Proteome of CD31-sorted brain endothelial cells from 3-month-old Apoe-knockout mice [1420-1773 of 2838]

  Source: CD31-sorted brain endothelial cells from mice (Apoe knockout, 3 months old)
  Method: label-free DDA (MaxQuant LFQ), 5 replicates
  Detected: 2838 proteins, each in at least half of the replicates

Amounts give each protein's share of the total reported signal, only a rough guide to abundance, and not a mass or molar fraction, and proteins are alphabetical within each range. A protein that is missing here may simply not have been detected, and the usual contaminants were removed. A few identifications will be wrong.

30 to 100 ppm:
  Aak1
  Aars1
  Abcb7
  Abce1
  Abhd11
  Abhd3
  Acat2
  Ace2
  Acsbg1
  Actr1b
  Acyp1
  Adgrf5
  Adh1
  Agpat4
  Agpat5
  Ahsa1
  Aimp1
  Akr1b10
  Alg2
  Ankfy1
  Ano6
  Ap3b1
  Ap3d1
  Apex1
  Arf4
  Arf5
  Arf6
  Arhgdib
  Arl8a
  Armc10
  Asrgl1
  Atl2
  Atp2c1
  Atp6v1d
  Atp6v1f
  Bag3
  Bcap29
  Bckdha
  Bckdhb
  Blvra
  Bola1
  Bri3bp
  Btf3l4
  Bub3
  Bzw1
  Ca14
  Cacybp
  Caprin1
  Cav2
  Cbr2
  Cbr3
  Cd200
  Cdc42ep4
  Cdh13
  Cdv3
  Cert1
  Cgnl1
  Chd4
  Chid1
  Chmp4b
  Chtop
  Clasp2
  Clcc1
  Clmn
  Cnn2
  Cnpy3
  Cope
  Cops7a
  Coro1a
  Coro2b
  Cox17
  Cpd
  Cpox
  Cpq
  Cr1l
  Creld1
  Creld2
  Crot
  Csad
  Csde1
  Csnk2b
  Cst3
  Cstb
  Ctbp1
  Ctnna2
  Ctsh
  Ctsl
  Dab2
  Dazap1
  Dctn3
  Ddx21
  Ddx3x/D1Pas1
  Ddx6
  Dguok
  Dnaja3
  Dnajc10
  Dnajc11
  Dpm3
  Dpp3
  Dpysl3
  Dsp
  Dynll1
  Efhd2
  Eif3d
  Eif3e
  Eif3g
  Eif3l
  Emc10
  Emc7
  Enpp4
  Epb41
  Epb41l3
  Epn2
  Ergic1
  Etf1
  Ewsr1
  Exoc1
  Exoc4
  Exoc7
  Fabp3
  Fabp5
  Fads2
  Fah
  Fahd1
  Fam136a
  Fam98b
  Fbl
  Fdps
  Fdxr
  Fhl3
  Fkbp8
  Fkbp9
  Fmnl3
  Fmo5
  Fn3krp
  Fubp3
  Fundc2
  Fxr1
  G3bp2
  G6pdx
  Galk1
  Gars1
  Gart
  Gdpd1
  Gfer
  Gga1
  Glrx5
  Gmfb
  Gnb4
  Gnpda2
  Gns
  Golgb1
  Golim4
  Gpd1
  Gpld1
  Grb2
  Gstm5
  Gstm7
  H1f10
  Hacl1
  Hagh
  Hars1
  Hgs
  Hook3
  Hspa12a
  Ide
  Igf1r
  Igtp
  Impdh1
  Impdh2
  Inpp1
  Ipo5
  Irgm1
  Iscu
  Itga3
  Itpa
  Kbtbd11
  Kif13b
  Kpna4
  Lama5
  Lamtor3
  Lars1
  Lmf2
  Lpcat2
  Lrrc47
  Lrrc57
  Luc7l2
  Lypla2
  Lyrm4
  Map2k1
  Map7d1
  Mat2a
  Mat2b
  Mcu
  Me1
  Me3
  Metap2
  Mfge8
  Micos13
  Mog
  Mogs
  Mospd1
  Mpc1
  Mpdu1
  Msi2
  Mta2
  Mtap
  Mtnd4
  Mtnd5
  Mycbp
  Myo1d
  Naca
  Napg
  Nfu1
  Niban1
  Nme3
  Nop56
  Nploc4
  Nqo2
  Nt5c2
  Nucks1
  Nup133
  Nup88
  Ola1
  Opa3
  Oplah
  P4ha1
  Parva
  Pcmt1
  Pcyox1l
  Pdcd10
  Pdcd5
  Pdcd6
  Pdlim1
  Pfn2
  Phf5a
  Phpt1
  Pigs
  Plbd2
  Pld3
  Plpp3
  Pltp
  Plxnb2
  Pmm2
  Pmpcb
  Pnkp
  Pnn
  Pnpla6
  Pnpt1
  Ppa1
  Ppm1g
  Ppox
  Ppp1r12c
  Ppp3ca
  Prkacb
  Prkar2b
  Psat1
  Psmb10
  Psmb3
  Psmb8
  Psmd12
  Psmd8
  Ptbp2
  Ptgis
  Ptpa
  Ptpn23
  Ptrh2
  Puf60
  Ester hydrolase C11orf54 homolog (Q91V76)
  Ranbp3
  Rbbp7
  Rbm14
  Rbm25
  Rdh11
  Rhob
  Rhoc
  Rmdn3
  Rpl36
  Rpl38
  Rprd1b
  Rps27
  Rras2
  S100a8
  Sar1a
  Sar1b
  Sart1
  Sbds
  Scamp3
  Scarf1
  Sdr39u1
  Sec23b
  Sec23ip
  Sec63
  Septin5
  Serpinb1a
  Sf3a2
  Slc25a10
  Slc25a22
  Slc44a2
  Slco1c1
  Slmap
  Snap23
  Sncg
  Snrpd1
  Sntb1
  Snu13
  Snx27
  Sort1
  Srp72
  Srsf4
  Srsf5
  Stim2
  Stk24
  Stmn1
  Strap
  Stx1b
  Stxbp3
  Sumo1
  Sumo2
  Syap1
  Syne1
  Tbc1d4
  Tcea1
  Tcerg1
  Tcof1
  Tfg
  Thop1
  Timm10
  Tm9sf3
  Tmco1
  Tmem201
  Tmem214
  Tmem65
  Tmod3
  Tmx4
  Tollip
  Tppp
  Tsfm
  Tsn
  Tubb2a
  Txndc17
  U2af1
  Uap1l1
  Ubap2l
  Ube2m
  Ube2v1
  Ubtf
  Usp7
  Usp9x
  Vasp
  Vps26b
  Vps4b
  Vti1b
  Yap1